# Zea mays rps3 (Small ribosomal subunit protein uS3c)

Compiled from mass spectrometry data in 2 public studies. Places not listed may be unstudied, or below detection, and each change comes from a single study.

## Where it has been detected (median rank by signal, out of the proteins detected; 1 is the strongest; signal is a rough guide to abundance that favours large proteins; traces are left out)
leaf	#820 of 1200 (1 study)

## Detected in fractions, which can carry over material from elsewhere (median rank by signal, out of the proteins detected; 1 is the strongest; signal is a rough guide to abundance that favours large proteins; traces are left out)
leaf, depleted of abundant proteins	#610 of 2100 (1 study)

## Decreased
leaves of popcorn inbred line P2 (high nitrogen use efficiency) at V6 stage; low nitrogen (10% N) vs high nitrogen (100% N): 2.1-fold (n=3)
leaves of popcorn inbred line L80 (low nitrogen use efficiency) at V6 stage; low nitrogen (10% N) vs high nitrogen (100% N): 1.9-fold (n=3)
RuBisCO-depleted leaf extracts of maize inbred B73; drought (10 days) vs well-watered, in inbred B73: 2.6-fold (n=3)